Hnrnpa3 – Heterogeneous nuclear ribonucleoprotein A3 in Mus musculus [Q8BG05] (entries 1 to 293 of 587)

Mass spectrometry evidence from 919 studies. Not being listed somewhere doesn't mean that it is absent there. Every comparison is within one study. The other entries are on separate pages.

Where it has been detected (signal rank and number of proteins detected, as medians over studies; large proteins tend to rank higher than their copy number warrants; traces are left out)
• forebrain excitatory neurons — rank 6 of 4700 (1 study)
• cortical GFP-negative cells — rank 10 of 3900 (2 studies, 9 to 11)
• lung tumor — rank 13 of 5000 (2 studies, 6 to 20)
• small cell lung cancer cells — rank 19 of 5700 (1 study)
• pancreatic cancer cells — rank 23 of 7100 (1 study)
• spleen T cells — rank 19 of 3300 (1 study)
• activated CD4+ T cells — rank 22 of 4600 (2 studies, 18 to 27)
• spleen B cells — rank 26 of 5900 (2 studies, 22 to 31)
• hepatoma cells — rank 32 of 8600 (1 study)
• CGR8 cells — rank 27 of 6000 (1 study)
• induced regulatory T cells — rank 22 of 3800 (1 study)
• somites — rank 32 of 7500 (1 study)
• cancer-associated fibroblasts — rank 29 of 5500 (1 study)
• pre-B cells — rank 22 of 3000 (2 studies, 7 to 36)
• kidney medullary cells — rank 26 of 4200 (1 study)
• bone marrow pro/pre-B cells — rank 27 of 4200 (1 study)
• retinal progenitor cells — rank 29 of 4700 (1 study)
• B cells — rank 33 of 6000 (3 studies, 18 to 260)
• posterior presomitic mesoderm — rank 37 of 7400 (1 study)
• anterior presomitic mesoderm — rank 39 of 7500 (1 study)
• T cells — rank 34 of 5100 (4 studies, 23 to 97)
• bone marrow inflammatory monocytes — rank 39 of 6700 (1 study)
• round spermatids — rank 38 of 6100 (2 studies, 34 to 41)
• blood progenitor cells — rank 44 of 8300 (1 study)
• E0771 cells — rank 38 of 6000 (1 study)
• spinal cord macrophages — rank 46 of 8400 (1 study)
• γδT17 cells — rank 40 of 6100 (1 study)
• splenic marginal zone B cells — rank 36 of 4900 (1 study)
• marginal zone B cells — rank 36 of 4900 (1 study)
• ovary — rank 44 of 6900 (2 studies, 32 to 56)
• activated B cells — rank 48 of 7800 (2 studies, 36 to 59)
• cardiac outflow tract — rank 43 of 6200 (1 study)
• T-cell blasts — rank 36 of 4100 (1 study)
• naive CD4+ T cells — rank 34 of 3500 (4 studies, 11 to 89)
• natural killer cells — rank 40 of 4600 (1 study)
• EpH4 cells — rank 25 of 1800 (1 study)
• CD4+ T cells — rank 47 of 6100 (9 studies, middle half 32 to 68)
• iKras PDAC cells — rank 44 of 5100 (1 study)
• inhibitory forebrain neurons — rank 38 of 3800 (1 study)
• spleen — rank 50 of 6100 (13 studies, middle half 40 to 110)
• BV-2 cells — rank 50 of 6000 (5 studies, 28 to 220)
• rod photoreceptors — rank 21 of 1100 (1 study)
• splenic CD4+ T cells — rank 28 of 1700 (1 study)
• liver endothelial cells — rank 44 of 4100 (1 study)
• thymus — rank 61 of 7800 (3 studies, 22 to 66)
• MIN6 cells — rank 53 of 5600 (2 studies, 31 to 75)
• Hoxb8 progenitor cells — rank 50 of 4800 (1 study)
• large intestine — rank 62 of 7300 (1 study)
• lung adenocarcinoma cells — rank 54 of 5500 (1 study)
• CD8+ T cells — rank 59 of 6500 (15 studies, middle half 36 to 89)
• pluripotent stem cells — rank 62 of 7000 (1 study)
• macrophages — rank 56 of 5500 (2 studies, 49 to 62)
• dentate gyrus granule cell layer — rank 46 of 3700 (1 study)
• pancreatic beta cells — rank 40 of 2700 (2 studies, 32 to 48)
• Y1 cells — rank 45 of 3400 (1 study)
• neocortex — rank 56 of 5100 (1 study)
• AML12 cells — rank 50 of 4100 (3 studies, 45 to 330)
• microglia — rank 60 of 5600 (10 studies, middle half 38 to 98)
• naive CD8+ T cells — rank 56 of 4700 (2 studies, 24 to 89)
• spinal cord stem cell cultures — rank 58 of 4900 (1 study)
• muscle stem cells — rank 64 of 5900 (2 studies, 58 to 71)
• MutuDC cells — rank 68 of 6400 (1 study)
• head — rank 66 of 5800 (1 study)
• intestinal epithelial cells — rank 76 of 7300 (1 study)
• intestinal organoids — rank 62 of 4600 (3 studies, 44 to 76)
• cortical neurons (Mus musculus with West Nile virus) — rank 66 of 4800 (1 study)
• preMegE bone marrow progenitors — rank 62 of 4200 (1 study)
• spermatocytes — rank 80 of 7000 (1 study)
• cytotoxic T cells — rank 78 of 6600 (5 studies, 54 to 95)
• lymph node T cells — rank 81 of 7000 (1 study)
• osteoclasts — rank 57 of 3400 (1 study)
• Paneth cells — rank 68 of 4600 (1 study)
• peritoneal macrophages — rank 83 of 6800 (1 study)
• lymph node fibroblastic reticular cells — rank 53 of 2800 (1 study)
• activated splenocytes — rank 72 of 5000 (1 study)
• bone marrow monocytes — rank 65 of 4100 (1 study)
• CLU177 cells — rank 66 of 4100 (1 study)
• liver-recruited macrophages — rank 71 of 4600 (1 study)
• Pfa1 cells — rank 67 of 4100 (1 study)
• pericytes — rank 75 of 5000 (1 study)
• IMG microglial cells — rank 94 of 7700 (2 studies, 93 to 94)
• colon crypt stem cells — rank 43 of 1600 (1 study)
• renal proximal tubule cells — rank 49 of 2000 (1 study)
• glomeruli — rank 110 of 9700 (1 study)
• neuroblastoma tumor — rank 100 of 8200 (2 studies, 67 to 130)
• colon (Mus musculus with Citrobacter rodentium) — rank 77 of 4700 (1 study)
• AML cells — rank 84 of 5600 (1 study)
• neural stem cells — rank 68 of 3600 (4 studies, 22 to 110)
• embryonic stem cells — rank 80 of 4900 (26 studies, middle half 55 to 140)
• stomach — rank 100 of 7700 (3 studies, 76 to 360)
• Renca cells — rank 35 of 920 (1 study)
• Th2 cells — rank 98 of 7200 (2 studies, 67 to 130)
• distal colon — rank 90 of 6000 (1 study)
• proximal colon — rank 91 of 5900 (1 study)
• cortical thymic epithelial cells — rank 65 of 2900 (1 study)
• bone marrow stromal cells — rank 34 of 800 (1 study)
• cone photoreceptors — rank 41 of 1100 (1 study)
• Neuro-2a cells — rank 89 of 5200 (4 studies, 48 to 150)
• blood myeloid cells — rank 96 of 6000 (1 study)
• cortical cultures (Mus musculus with Human alphaherpesvirus 1) — rank 80 of 4100 (1 study)
• LM3 cells — rank 95 of 5800 (1 study)
• spinal cord neural stem cells — rank 93 of 5400 (1 study)
• Hoxb8-FL cells — rank 65 of 2600 (1 study)
• fibroblasts — rank 100 of 6400 (2 studies, 64 to 140)
• nucleus pulposus — rank 84 of 4300 (1 study)
• splenic red pulp macrophages — rank 100 of 6400 (1 study)
• gastruloids — rank 93 of 5000 (1 study)
• hematopoietic stem cells — rank 94 of 5100 (2 studies, 78 to 110)
• primary neurons — rank 94 of 5000 (2 studies, 31 to 160)
• dorsal root ganglion — rank 120 of 7900 (3 studies, 100 to 1200)
• Paneth cells (Mus musculus with Salmonella enterica) — rank 90 of 4600 (1 study)
• pancreatic epithelial cells — rank 98 of 5400 (1 study)
• spermatogonia — rank 100 of 5900 (2 studies, 59 to 150)
• colon absorptive progenitor cells — rank 55 of 1600 (1 study)
• RAW264.7 cells — rank 84 of 3800 (6 studies, 50 to 690)
• mast cells — rank 110 of 6600 (1 study)
• immortalized macrophages — rank 81 of 3400 (2 studies, 59 to 100)
• cardiac endothelial cells — rank 64 of 2100 (1 study)
• tail tendon — rank 67 of 2300 (1 study)
• muscle satellite cells — rank 72 of 2700 (1 study)
• preCFU-E bone marrow progenitors — rank 93 of 4400 (1 study)
• embryonic fibroblasts — rank 99 of 5000 (25 studies, middle half 77 to 170)
• primary myoblasts — rank 100 of 5000 (2 studies, 42 to 160)
• reprogrammed hepatocytes — rank 88 of 3800 (1 study)
• activated T cells — rank 68 of 2300 (1 study)
• hematopoietic progenitor cells — rank 120 of 6600 (1 study)
• neural retina — rank 110 of 6200 (2 studies, 64 to 160)
• fetal liver HSPCs — rank 89 of 3800 (1 study)
• Ba/F3 cells — rank 100 of 4900 (3 studies, 96 to 900)
• kidney glomerulus — rank 140 of 8800 (1 study)
• C2C12 cells — rank 120 of 6100 (2 studies, 110 to 120)
• bone marrow neutrophils — rank 94 of 4000 (3 studies, 56 to 120)
• paw skin — rank 120 of 6900 (2 studies, 95 to 150)
• lung tumor-derived cells — rank 65 of 1800 (1 study)
• bone marrow — rank 80 of 2600 (5 studies, 48 to 220)
• blastocyst — rank 100 of 4300 (4 studies, 37 to 240)
• MEF cells — rank 110 of 5100 (1 study)
• cecum — rank 100 of 4200 (1 study)
• granulosa cells — rank 90 of 3200 (1 study)
• cortical neurons — rank 110 of 4900 (9 studies, middle half 56 to 130)
• lung fibroblasts — rank 130 of 7100 (1 study)
• mammary tumor cells — rank 84 of 2800 (2 studies, 40 to 130)
• cortical cultures — rank 84 of 2700 (2 studies, 66 to 100)
• colon tuft cells — rank 47 of 830 (1 study)
• colon enterocytes — rank 64 of 1500 (1 study)
• brain endothelial cells — rank 100 of 3700 (6 studies, 47 to 200)
• skin fibroblasts — rank 120 of 5400 (1 study)
• small intestine epithelium — rank 110 of 4200 (2 studies, 94 to 130)
• Hoxb8-derived macrophages — rank 120 of 5100 (2 studies, 120 to 130)
• testis — rank 120 of 5100 (8 studies, middle half 67 to 210)
• back skin — rank 100 of 3600 (1 study)
• jejunum — rank 130 of 5400 (3 studies, 110 to 1600)
• calvarial osteoblasts — rank 120 of 4800 (1 study)
• NIH-3T3 cells — rank 120 of 4100 (10 studies, middle half 60 to 170)
• monocytic MDSCs — rank 78 of 1900 (1 study)
• retina — rank 110 of 3800 (14 studies, middle half 58 to 170)
• immortalized bone marrow-derived macrophages — rank 120 of 4400 (5 studies, 22 to 160)
• forearm bone — rank 150 of 6400 (1 study)
• hippocampal CA pyramidal cell layer — rank 120 of 3800 (1 study)
• colon secretory progenitor cells — rank 64 of 1100 (1 study)
• cultured microglia — rank 160 of 7000 (1 study)
• kidney abscess (Mus musculus with Staphylococcus aureus) — rank 88 of 2100 (1 study)
• cochlea — rank 69 of 1300 (1 study)
• suprachiasmatic nucleus — rank 75 of 1500 (1 study)
• Hoxb8-derived neutrophils — rank 120 of 3900 (1 study)
• colon epithelial cells — rank 140 of 4700 (5 studies, 88 to 160)
• leukemia stem cells — rank 150 of 6100 (2 studies, 62 to 250)
• ileum — rank 79 of 1600 (3 studies, 76 to 130)
• mIMCD-3 cells — rank 140 of 5100 (2 studies, 45 to 240)
• blood basophils — rank 120 of 3700 (1 study)
• lung endothelial cells — rank 61 of 900 (1 study)
• intestinal dendritic cells — rank 49 of 580 (1 study)
• alveolar type 2 cells — rank 120 of 3700 (1 study)
• lung neutrophils — rank 130 of 4000 (2 studies, 95 to 170)
• neural progenitor cells — rank 100 of 2400 (3 studies, 13 to 160)
• LLC cells — rank 160 of 5500 (1 study)
• J774A.1 cells — rank 120 of 3200 (2 studies, 91 to 150)
• heart endothelial cells — rank 64 of 820 (1 study)
• cerebral microvessels — rank 110 of 2300 (1 study)
• small intestine — rank 160 of 5200 (3 studies, 62 to 210)
• colon epithelium (Mus musculus with Citrobacter rodentium) — rank 190 of 6300 (1 study)
• pelvis — rank 190 of 6100 (1 study)
• bEnd.3 cells — rank 180 of 5300 (2 studies, 160 to 200)
• embryonic cerebral cortex — rank 190 of 6200 (2 studies, 180 to 200)
• tenocytes — rank 190 of 6200 (1 study)
• circle of Willis — rank 160 of 4000 (1 study)
• pulmonary artery smooth muscle cells — rank 120 of 2200 (1 study)
• abscess interface (Mus musculus with Staphylococcus aureus) — rank 120 of 2200 (1 study)
• mixed forebrain culture — rank 140 of 3300 (1 study)
• B16 cells — rank 190 of 5600 (1 study)
• gonadal white adipocytes — rank 220 of 7600 (1 study)
• NCU10K cells — rank 150 of 3600 (1 study)
• ileum (Mus musculus with Schistosoma mansoni) — rank 83 of 1100 (1 study)
• peritoneal exudate cells — rank 180 of 4700 (1 study)
• cerebellum — rank 150 of 3600 (11 studies, middle half 120 to 200)
• colon — rank 150 of 3400 (11 studies, middle half 100 to 200)
• pancreatic islets — rank 190 of 5500 (7 studies, 81 to 340)
• forebrain — rank 180 of 4700 (2 studies, 170 to 190)
• sublingual gland — rank 160 of 3900 (1 study)
• lung — rank 190 of 5000 (22 studies, middle half 100 to 260)
• motor cortex — rank 120 of 2100 (1 study)
• hepatocellular carcinoma tumor — rank 89 of 1100 (1 study)
• bone marrow-derived dendritic cells — rank 150 of 2900 (2 studies, 94 to 200)
• preosteoclasts — rank 210 of 5600 (1 study)
• gonadal adipose tissue — rank 220 of 6400 (1 study)
• skeletal muscle endothelial cells — rank 79 of 810 (1 study)
• NSC-34 cells — rank 220 of 6300 (1 study)
• RAW264.7 cells (Mus musculus with Streptococcus suis) — rank 150 of 2800 (1 study)
• femur — rank 180 of 3700 (2 studies, 140 to 210)
• RIL-175 cells — rank 130 of 1900 (1 study)
• kidney (Mus musculus with Mouse kidney parvovirus) — rank 130 of 2100 (1 study)
• calvaria — rank 200 of 4600 (1 study)
• forepaw — rank 170 of 3500 (1 study)
• glomerulus — rank 190 of 4200 (5 studies, 92 to 270)
• N9 microglia — rank 240 of 6300 (1 study)
• bone marrow-derived macrophages — rank 180 of 3600 (13 studies, middle half 110 to 310)
• pancreatic cancer organoids — rank 220 of 5100 (1 study)
• brainstem — rank 220 of 5000 (2 studies, 130 to 310)
• ML-1 cells — rank 260 of 7000 (1 study)
• cerebral cortex — rank 220 of 4400 (16 studies, middle half 190 to 300)
• BMA3.1A7 cells — rank 250 of 5500 (1 study)
• hippocampal neurons — rank 290 of 7300 (2 studies, 210 to 370)
• gastric epithelial cells — rank 230 of 4400 (1 study)
• pancreas — rank 240 of 4800 (4 studies, 200 to 280)
• liver sinusoidal endothelial cells — rank 280 of 6500 (1 study)
• C2C12 myotubes — rank 220 of 3700 (4 studies, 92 to 1100)
• sciatic nerve — rank 280 of 6400 (5 studies, 120 to 520)
• olfactory bulb — rank 220 of 3600 (3 studies, 87 to 440)
• trachea — rank 130 of 1300 (1 study)
• 3T3-L1 adipocytes — rank 200 of 3000 (1 study)
• myeloid-derived suppressor cells — rank 70 of 340 (1 study)
• intestine — rank 300 of 6000 (4 studies, 97 to 1200)
• skin — rank 200 of 2600 (4 studies, 89 to 330)
• Th17 cells — rank 260 of 4600 (2 studies, 95 to 420)
• cultured hippocampal neurons — rank 260 of 4400 (1 study)
• peritoneal mast cells — rank 260 of 4700 (1 study)
• striatum — rank 270 of 4700 (11 studies, middle half 230 to 330)
• B16-F10 cells — rank 340 of 7400 (1 study)
• J774A.1 cells (Mus musculus with Mycobacterium smegmatis) — rank 83 of 430 (1 study)
• bone marrow-derived dendritic cells (Mus musculus with Murine coronavirus) — rank 200 of 2600 (1 study)
• bone marrow-derived macrophages (Mus musculus with Mycobacterium avium) — rank 190 of 2100 (1 study)
• mammary xenograft tumor (Homo sapiens with Mus musculus) — rank 370 of 8100 (1 study)
• astrocytes — rank 350 of 6800 (2 studies, 230 to 460)
• epididymal white adipose tissue — rank 290 of 4600 (4 studies, 130 to 600)
• midbrain — rank 300 of 5100 (1 study)
• visceral adipose tissue — rank 340 of 6300 (2 studies, 300 to 380)
• cortex — rank 220 of 2500 (5 studies, 180 to 2800)
• hypothalamus — rank 280 of 3900 (9 studies, middle half 230 to 420)
• TtT/GF cells — rank 200 of 2000 (1 study)
• colonic mucus — rank 170 of 1500 (1 study)
• oocytes — rank 240 of 2800 (6 studies, 140 to 540)
• frontal cortex — rank 300 of 4200 (3 studies, 190 to 350)
• prostate — rank 250 of 3100 (2 studies, 200 to 310)
• embryo head — rank 400 of 7400 (1 study)
• diaphragm — rank 360 of 6100 (1 study)
• MH22a cells — rank 370 of 6300 (1 study)
• kidney — rank 340 of 5100 (27 studies, middle half 250 to 510)
• brain — rank 320 of 4400 (44 studies, middle half 220 to 490)
• thoracic aorta — rank 320 of 4400 (2 studies, 240 to 400)
• cornea — rank 160 of 1100 (1 study)
• intestinal crypt (Paneth cell-enriched) — rank 160 of 1000 (1 study)
• kidney cortex — rank 210 of 1700 (2 studies, 140 to 290)
• cortico-hippocampal neurons — rank 320 of 3800 (1 study)
• adipose tissue — rank 420 of 6500 (1 study)
• hippocampus — rank 330 of 4100 (47 studies, middle half 220 to 540)
• oocytes and preimplantation embryos — rank 270 of 2600 (1 study)
• subcutaneous adipose tissue — rank 420 of 6200 (2 studies, 360 to 480)
• Pfa1 embryonic fibroblasts — rank 250 of 1900 (1 study)
• superior mesenteric artery — rank 290 of 2400 (1 study)
• spinal cord — rank 330 of 3300 (6 studies, 140 to 520)
• humerus — rank 92 of 240 (1 study)
• podocytes — rank 440 of 5500 (2 studies, 67 to 810)
• liver — rank 410 of 4600 (92 studies, middle half 270 to 560)
• cortical astrocytes — rank 480 of 6500 (1 study)
• cecal submucosal edema — rank 270 of 2100 (1 study)
• thalamus — rank 430 of 5200 (2 studies, 310 to 560)
• subcutaneous white adipose tissue — rank 470 of 6100 (3 studies, 200 to 1100)
• C2C12 myoblasts — rank 260 of 1700 (1 study)
• lens — rank 350 of 3100 (2 studies, 240 to 450)
• germinal vesicle oocytes — rank 400 of 3800 (2 studies, 340 to 460)
• intestinal crypts — rank 400 of 3800 (2 studies, 380 to 430)
• kidney tubules — rank 520 of 6100 (2 studies, 480 to 560)
• medial prefrontal cortex — rank 340 of 2400 (1 study)
• tendon — rank 370 of 3000 (2 studies, 190 to 560)
• right ventricle — rank 470 of 4600 (3 studies, 310 to 610)
• hippocampal slice culture — rank 300 of 1800 (1 study)
• lacrimal gland — rank 280 of 1500 (1 study)
• intestinal villus — rank 240 of 1000 (1 study)
• muscle — rank 440 of 3500 (1 study)
• Purkinje cells — rank 380 of 2600 (1 study)
• prefrontal cortex — rank 570 of 5600 (4 studies, 460 to 640)
• aortic root — rank 380 of 2400 (1 study)
• aorta — rank 400 of 2800 (6 studies, 90 to 860)